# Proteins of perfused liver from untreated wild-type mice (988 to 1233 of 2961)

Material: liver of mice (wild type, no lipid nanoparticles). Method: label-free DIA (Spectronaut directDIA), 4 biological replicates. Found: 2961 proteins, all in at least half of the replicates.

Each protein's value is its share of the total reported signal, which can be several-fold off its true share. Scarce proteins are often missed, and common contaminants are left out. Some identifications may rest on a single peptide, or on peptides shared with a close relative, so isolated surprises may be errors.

| rank | gene | protein name | amount (ppm) |
| --- | --- | --- | --- |
| 988 | Hyou1 | Hypoxia up-regulated protein 1 | 260 |
| 989 | Ddx39b | Spliceosome RNA helicase Ddx39b | 260 |
| 990 | Atad3a | ATPase family AAA domain-containing protein 3A | 250 |
| 991 | Mat2a | S-adenosylmethionine synthase isoform type-2 | 250 |
| 992 | Coro1c | Coronin-1C | 250 |
| 993 | Eif2s3y | Eukaryotic translation initiation factor 2 subunit 3, Y-linked | 250 |
| 994 | Tmem33 | Transmembrane protein 33 | 250 |
| 995 | Ndufa8 | NADH dehydrogenase [ubiquinone] 1 alpha subcomplex subunit 8 | 250 |
| 996 | Stt3a | Dolichyl-diphosphooligosaccharide--protein glycosyltransferase subunit STT3A | 250 |
| 997 | Galk2 | N-acetylgalactosamine kinase | 250 |
| 998 | Cyp17a1 | Steroid 17-alpha-hydroxylase/17,20 lyase | 250 |
| 999 | Slc6a12 | Sodium- and chloride-dependent betaine transporter | 250 |
| 1000 | Vat1 | Synaptic vesicle membrane protein VAT-1 homolog | 250 |
| 1001 | Tmco1 | Calcium load-activated calcium channel | 250 |
| 1002 | Khsrp | Far upstream element-binding protein 2 | 250 |
| 1003 | Ppp1cc | Serine/threonine-protein phosphatase PP1-gamma catalytic subunit | 250 |
| 1004 | Tmed5 | Transmembrane emp24 domain-containing protein 5 | 250 |
| 1005 | Adhfe1 | Hydroxyacid-oxoacid transhydrogenase, mitochondrial | 250 |
| 1006 | Cbr4 | 3-oxoacyl-[acyl-carrier-protein] reductase | 250 |
| 1007 | Copz1 | Coatomer subunit zeta-1 | 250 |
| 1008 | Rbp4 | Retinol-binding protein 4 | 250 |
| 1009 | Fam210b | Protein FAM210B, mitochondrial | 250 |
| 1010 | Slc38a3 | Sodium-coupled neutral amino acid transporter 3 | 250 |
| 1011 | Snrpb/Snrpn | Small nuclear ribonucleoprotein-associated protein B | 250 |
| 1012 | Anxa7 | Annexin A7 | 250 |
| 1013 | Dhrs7 | Dehydrogenase/reductase SDR family member 7 | 250 |
| 1014 | Rdh11 | Retinol dehydrogenase 11 | 250 |
| 1015 | Farsb | Phenylalanine--tRNA ligase beta subunit | 250 |
| 1016 | Pdzk1 | Na(+)/H(+) exchange regulatory cofactor NHE-RF3 | 250 |
| 1017 | Anxa2 | Annexin A2 | 250 |
| 1018 | Idh3a | Isocitrate dehydrogenase [NAD] subunit alpha, mitochondrial | 250 |
| 1019 | Ppm1a | Protein phosphatase 1A | 250 |
| 1020 | Rplp2 | Large ribosomal subunit protein P2 | 250 |
| 1021 | Gpd2 | Glycerol-3-phosphate dehydrogenase, mitochondrial | 250 |
| 1022 | Ptgr2 | Prostaglandin reductase 2 | 250 |
| 1023 | Npm1 | Nucleophosmin | 250 |
| 1024 | Gmfb | Glia maturation factor beta | 250 |
| 1025 | Agpat2 | 1-acyl-sn-glycerol-3-phosphate acyltransferase beta | 250 |
| 1026 | Rab10 | Ras-related protein Rab-10 | 250 |
| 1027 | Adh4 | All-trans-retinol dehydrogenase [NAD(+)] ADH4 | 240 |
| 1028 | Arpc2 | Actin-related protein 2/3 complex subunit 2 | 240 |
| 1029 | Abcb11 | Bile salt export pump | 240 |
| 1030 | Fth1 | Ferritin heavy chain | 240 |
| 1031 | Ptms | Parathymosin | 240 |
| 1032 | Hpx | Hemopexin | 240 |
| 1033 | Mrpl9 | Large ribosomal subunit protein bL9m | 240 |
| 1034 | Blvra | Biliverdin reductase A | 240 |
| 1035 | Stip1 | Stress-induced-phosphoprotein 1 | 240 |
| 1036 | Prkacb | cAMP-dependent protein kinase catalytic subunit beta | 240 |
| 1037 | Gck | Hexokinase-4 | 240 |
| 1038 | Cope | Coatomer subunit epsilon | 240 |
| 1039 | Pgd | 6-phosphogluconate dehydrogenase, decarboxylating | 240 |
| 1040 | Clybl | Citramalyl-CoA lyase, mitochondrial | 240 |
| 1041 | Chchd2 | Coiled-coil-helix-coiled-coil-helix domain-containing protein 2 | 240 |
| 1042 | Apmap | Adipocyte plasma membrane-associated protein | 240 |
| 1043 | Akr1c18 | Aldo-keto reductase family 1 member C18 | 240 |
| 1044 | Rdh10 | Retinol dehydrogenase 10 | 240 |
| 1045 | Rer1 | Protein RER1 | 240 |
| 1046 | Gspt1 | Eukaryotic peptide chain release factor GTP-binding subunit ERF3A | 240 |
| 1047 | Cand1 | Cullin-associated NEDD8-dissociated protein 1 | 240 |
| 1048 | Ca8 | Carbonic anhydrase-related protein | 240 |
| 1049 | Tmed4 | Transmembrane emp24 domain-containing protein 4 | 240 |
| 1050 | Plec | Plectin | 240 |
| 1051 | Phyhd1 | Phytanoyl-CoA dioxygenase domain-containing protein 1 | 240 |
| 1052 | Hnrnpu | Heterogeneous nuclear ribonucleoprotein U | 240 |
| 1053 | Gdi1 | Rab GDP dissociation inhibitor alpha | 240 |
| 1054 | Srprb | Signal recognition particle receptor subunit beta | 240 |
| 1055 | Sfxn2 | Sideroflexin-2 | 240 |
| 1056 | Snrpd3 | Small nuclear ribonucleoprotein Sm D3 | 240 |
| 1057 | Cyp51a1 | Lanosterol 14-alpha demethylase | 240 |
| 1058 | Prodh | Proline dehydrogenase 1, mitochondrial | 240 |
| 1059 | Rpl19 | Large ribosomal subunit protein eL19 | 240 |
| 1060 | Guk1 | Guanylate kinase | 240 |
| 1061 | Adi1 | Acireductone dioxygenase | 240 |
| 1062 | Tm7sf2 | Delta(14)-sterol reductase TM7SF2 | 240 |
| 1063 | Pitpnb | Phosphatidylinositol transfer protein beta isoform | 240 |
| 1064 | Srsf3 | Serine/arginine-rich splicing factor 3 | 240 |
| 1065 | Pank1/Pank3 | Pantothenate kinase 1 | 240 |
| 1066 | Mat2b | Methionine adenosyltransferase 2 subunit beta | 240 |
| 1067 | Tars1 | Threonine--tRNA ligase 1, cytoplasmic | 240 |
| 1068 | Ak4 | Adenylate kinase 4, mitochondrial | 240 |
| 1069 | Immt | MICOS complex subunit Mic60 | 230 |
| 1070 | Ufd1 | Ubiquitin recognition factor in ER-associated degradation protein 1 | 230 |
| 1071 | H3-5/H3-3a | Histone H3.3C | 230 |
| 1072 | Calm1/Calm2/Calm3 | Calmodulin-1 | 230 |
| 1073 | Gss | Glutathione synthetase | 230 |
| 1074 | Kctd12 | BTB/POZ domain-containing protein KCTD12 | 230 |
| 1075 | Sec16b | Protein transport protein Sec16B | 230 |
| 1076 | Cdc37 | Hsp90 co-chaperone Cdc37 | 230 |
| 1077 | Pdia5 | Protein disulfide-isomerase A5 | 230 |
| 1078 | Vars1 | Valine--tRNA ligase | 230 |
| 1079 | Ctsh | Pro-cathepsin H | 230 |
| 1080 | Psmc6 | 26S proteasome regulatory subunit 10B | 230 |
| 1081 | H1-0 | Histone H1.0 | 230 |
| 1082 | Clic1 | Chloride intracellular channel protein 1 | 230 |
| 1083 | Samm50 | Sorting and assembly machinery component 50 homolog | 230 |
| 1084 | Myg1 | MYG1 exonuclease | 230 |
| 1085 | Commd2 | COMM domain-containing protein 2 | 230 |
| 1086 | Ptgr3 | Prostaglandin reductase-3 | 230 |
| 1087 | Ambp | Protein AMBP | 230 |
| 1088 | Smap1 | Stromal membrane-associated protein 1 | 230 |
| 1089 | Rras | Ras-related protein R-Ras | 230 |
| 1090 | Atp5mc2 | ATP synthase F(0) complex subunit C2, mitochondrial | 230 |
| 1091 | Ndufa1 | NADH dehydrogenase [ubiquinone] 1 alpha subcomplex subunit 1 | 230 |
| 1092 | G3bp1 | Ras GTPase-activating protein-binding protein 1 | 230 |
| 1093 | Lasp1 | LIM and SH3 domain protein 1 | 230 |
| 1094 | Nsfl1c | NSFL1 cofactor p47 | 230 |
| 1095 | Lcp1 | Plastin-2 | 230 |
| 1096 | Mtch1 | Mitochondrial carrier homolog 1 | 230 |
| 1097 | Hnrnpd | Heterogeneous nuclear ribonucleoprotein D0 | 230 |
| 1098 | Igkc | Immunoglobulin kappa constant | 230 |
| 1099 | Abcd2 | ATP-binding cassette sub-family D member 2 | 230 |
| 1100 | Oxa1l | Mitochondrial inner membrane protein OXA1L | 230 |
| 1101 | Fggy | FGGY carbohydrate kinase domain-containing protein | 230 |
| 1102 | Synj2bp | Synaptojanin-2-binding protein | 230 |
| 1103 | Vwa8 | von Willebrand factor A domain-containing protein 8 | 230 |
| 1104 | Glrx3 | Glutaredoxin-3 | 230 |
| 1105 | Nherf1 | Na(+)/H(+) exchange regulatory cofactor NHE-RF1 | 230 |
| 1106 | Adrm1 | Proteasomal ubiquitin receptor ADRM1 | 230 |
| 1107 | Rps17 | Small ribosomal subunit protein eS17 | 230 |
| 1108 | Aprt | Adenine phosphoribosyltransferase | 230 |
| 1109 | Cyp4f14 | Leukotriene-B4 omega-hydroxylase 3 | 230 |
| 1110 | Psmb2 | Proteasome subunit beta type-2 | 230 |
| 1111 | Rrbp1 | Ribosome-binding protein 1 | 230 |
| 1112 | Iyd | Iodotyrosine deiodinase 1 | 230 |
| 1113 | Txnrd1 | Thioredoxin reductase 1, cytoplasmic | 230 |
| 1114 | M6pr | Cation-dependent mannose-6-phosphate receptor | 230 |
| 1115 | Sec11a | Signal peptidase complex catalytic subunit SEC11A | 230 |
| 1116 | Tmem97 | Sigma intracellular receptor 2 | 230 |
| 1117 | Mob4 | MOB-like protein phocein | 220 |
| 1118 | Arpc3 | Actin-related protein 2/3 complex subunit 3 | 220 |
| 1119 | Pdcd6 | Programmed cell death protein 6 | 220 |
| 1120 | Eif6 | Eukaryotic translation initiation factor 6 | 220 |
| 1121 | Mtnd1 | NADH-ubiquinone oxidoreductase chain 1 | 220 |
| 1122 | Tollip | Toll-interacting protein | 220 |
| 1123 | Efhd2 | EF-hand domain-containing protein D2 | 220 |
| 1124 | Psmc1 | 26S proteasome regulatory subunit 4 | 220 |
| 1125 | Coq9 | Ubiquinone biosynthesis protein COQ9, mitochondrial | 220 |
| 1126 | Serpinb6 | Serpin B6 | 220 |
| 1127 | Cers2 | Ceramide synthase 2 | 220 |
| 1128 | Clpp | ATP-dependent Clp protease proteolytic subunit, mitochondrial | 220 |
| 1129 | Hprt1 | Hypoxanthine-guanine phosphoribosyltransferase | 220 |
| 1130 | Rhot1 | Mitochondrial Rho GTPase 1 | 220 |
| 1131 | Xylb | Xylulose kinase | 220 |
| 1132 | Upb1 | Beta-ureidopropionase | 220 |
| 1133 | Amt | Aminomethyltransferase, mitochondrial | 220 |
| 1134 | Dpp4 | Dipeptidyl peptidase 4 | 220 |
| 1135 | Rab21 | Ras-related protein Rab-21 | 220 |
| 1136 | Atp6v1a | V-type proton ATPase catalytic subunit A | 220 |
| 1137 | Myl6 | Myosin light polypeptide 6 | 220 |
| 1138 | Mecr | Enoyl-[acyl-carrier-protein] reductase, mitochondrial | 220 |
| 1139 | Pcbd2 | Pterin-4-alpha-carbinolamine dehydratase 2 | 220 |
| 1140 | Gnpda1 | Glucosamine-6-phosphate deaminase 1 | 220 |
| 1141 | Fkbp4 | Peptidyl-prolyl cis-trans isomerase FKBP4 | 220 |
| 1142 | Cap1 | Adenylyl cyclase-associated protein 1 | 220 |
| 1143 | Mtdh | Protein LYRIC | 220 |
| 1144 | Serpinc1 | Antithrombin-III | 220 |
| 1145 | Plin2 | Perilipin-2 | 220 |
| 1146 | Entpd5 | Ectonucleoside triphosphate diphosphohydrolase 5 | 220 |
| 1147 | Soat2 | Sterol O-acyltransferase 2 | 220 |
| 1148 | Lss | Lanosterol synthase | 220 |
| 1149 | Mrps21 | Small ribosomal subunit protein bS21m | 220 |
| 1150 | Mrps7 | Small ribosomal subunit protein uS7m | 220 |
| 1151 | Copa | Coatomer subunit alpha | 220 |
| 1152 | Faah | Fatty-acid amide hydrolase 1 | 220 |
| 1153 | Ppa2 | Inorganic pyrophosphatase 2, mitochondrial | 220 |
| 1154 | Bgn | Biglycan | 220 |
| 1155 | Vkorc1 | Vitamin K epoxide reductase complex subunit 1 | 220 |
| 1156 | Cpne3 | Copine-3 | 220 |
| 1157 | Wdr1 | WD repeat-containing protein 1 | 210 |
| 1158 | Erap1 | Endoplasmic reticulum aminopeptidase 1 | 210 |
| 1159 | Arf6 | ADP-ribosylation factor 6 | 210 |
| 1160 | Sri | Sorcin | 210 |
| 1161 | Scrn3 | Secernin-3 | 210 |
| 1162 | Acp6 | Lysophosphatidic acid phosphatase type 6 | 210 |
| 1163 | Acaca | Acetyl-CoA carboxylase 1 | 210 |
| 1164 | Septin10 | Septin-10 | 210 |
| 1165 | Ddb1 | DNA damage-binding protein 1 | 210 |
| 1166 | Rbx1 | E3 ubiquitin-protein ligase RBX1 | 210 |
| 1167 | Ctbp1/Ctbp2 | C-terminal-binding protein 1 | 210 |
| 1168 | Srsf1 | Serine/arginine-rich splicing factor 1 | 210 |
| 1169 | Psmd12 | 26S proteasome non-ATPase regulatory subunit 12 | 210 |
| 1170 | H4c1 | Histone H4 | 210 |
| 1171 | Hykk | Hydroxylysine kinase | 210 |
| 1172 | Lgals1 | Galectin-1 | 210 |
| 1173 | Dpp7 | Dipeptidyl peptidase 2 | 210 |
| 1174 | Myh9 | Myosin-9 | 210 |
| 1175 | Gpx4 | Phospholipid hydroperoxide glutathione peroxidase GPX4 | 210 |
| 1176 | Isoc1 | Isochorismatase domain-containing protein 1 | 210 |
| 1177 | Hnrnpa0 | Heterogeneous nuclear ribonucleoprotein A0 | 210 |
| 1178 | Ppp1cb | Serine/threonine-protein phosphatase PP1-beta catalytic subunit | 210 |
| 1179 | Rmdn3 | Regulator of microtubule dynamics protein 3 | 210 |
| 1180 | Elovl2 | Very long chain fatty acid elongase 2 | 210 |
| 1181 | Nploc4 | Nuclear protein localization protein 4 homolog | 210 |
| 1182 | Aars1 | Alanine--tRNA ligase, cytoplasmic | 210 |
| 1183 | Rpl29 | Large ribosomal subunit protein eL29 | 210 |
| 1184 | Ca14 | Carbonic anhydrase 14 | 210 |
| 1185 | Impa1 | Inositol monophosphatase 1 | 210 |
| 1186 | Txnl1 | Thioredoxin-like protein 1 | 210 |
| 1187 | Mrpl21 | Large ribosomal subunit protein bL21m | 210 |
| 1188 | Prmt1 | Protein arginine N-methyltransferase 1 | 210 |
| 1189 | Mvp | Major vault protein | 210 |
| 1190 | Krtcap2 | Dolichyl-diphosphooligosaccharide--protein glycosyltransferase subunit KCP2 | 210 |
| 1191 | Cstb | Cystatin-B | 210 |
| 1192 | Snrpe | Small nuclear ribonucleoprotein E | 210 |
| 1193 | Ndufa3 | NADH dehydrogenase [ubiquinone] 1 alpha subcomplex subunit 3 | 210 |
| 1194 | Sec22b | Vesicle-trafficking protein SEC22b | 210 |
| 1195 | Kyat1 | Kynurenine--oxoglutarate transaminase 1 | 210 |
| 1196 | Dhrs11 | Dehydrogenase/reductase SDR family member 11 | 210 |
| 1197 | Lmf1 | Lipase maturation factor 1 | 210 |
| 1198 | Ap2m1 | AP-2 complex subunit mu | 210 |
| 1199 | Fdxr | NADPH:adrenodoxin oxidoreductase, mitochondrial | 210 |
| 1200 | Clpx | ATP-dependent clpX-like chaperone, mitochondrial | 210 |
| 1201 | Prxl2a | Peroxiredoxin-like 2A | 210 |
| 1202 | Fus | RNA-binding protein FUS | 210 |
| 1203 | Cpped1 | Serine/threonine-protein phosphatase CPPED1 | 210 |
| 1204 | Mrpl23 | Large ribosomal subunit protein uL23m | 210 |
| 1205 | Slc25a21 | Mitochondrial 2-oxodicarboxylate carrier | 210 |
| 1206 | Ggcx | Vitamin K-dependent gamma-carboxylase | 210 |
| 1207 | Hnrnpf | Heterogeneous nuclear ribonucleoprotein F | 210 |
| 1208 | Snrpg | Small nuclear ribonucleoprotein G | 210 |
| 1209 | Hnrnpc | Heterogeneous nuclear ribonucleoproteins C1/C2 | 210 |
| 1210 | Psap | Prosaposin | 200 |
| 1211 | Xpnpep1 | Xaa-Pro aminopeptidase 1 | 200 |
| 1212 | Dglucy | D-glutamate cyclase, mitochondrial | 200 |
| 1213 | Cyp3a13 | Cytochrome P450 3A13 | 200 |
| 1214 | Emc4 | ER membrane protein complex subunit 4 | 200 |
| 1215 | Ap2a2 | AP-2 complex subunit alpha-2 | 200 |
| 1216 | Myl12b | Myosin regulatory light chain 12B | 200 |
| 1217 | Tmed9 | Transmembrane emp24 domain-containing protein 9 | 200 |
| 1218 | Rab9a | Ras-related protein Rab-9A | 200 |
| 1219 | Tm9sf4 | Transmembrane 9 superfamily member 4 | 200 |
| 1220 | Ap2a1 | AP-2 complex subunit alpha-1 | 200 |
| 1221 | Krt8 | Keratin, type II cytoskeletal 8 | 200 |
| 1222 | Nras/Hras | GTPase NRas | 200 |
| 1223 | Capza1 | F-actin-capping protein subunit alpha-1 | 200 |
| 1224 | Ewsr1 | RNA-binding protein EWS | 200 |
| 1225 | Nudt4 | Diphosphoinositol polyphosphate phosphohydrolase 2 | 200 |
| 1226 | Nucks1 | Nuclear ubiquitous casein and cyclin-dependent kinase substrate 1 | 200 |
| 1227 | Atp11c | Phospholipid-transporting ATPase 11C | 200 |
| 1228 | Elavl1 | ELAV-like protein 1 | 200 |
| 1229 | Ddx5 | Probable ATP-dependent RNA helicase DDX5 | 200 |
| 1230 | Nnt | NAD(P) transhydrogenase, mitochondrial | 200 |
| 1231 | Hdac1/Hdac2 | Histone deacetylase 1 | 200 |
| 1232 | St13 | Hsc70-interacting protein | 200 |
| 1233 | Ndufaf3 | NADH dehydrogenase [ubiquinone] 1 alpha subcomplex assembly factor 3 | 200 |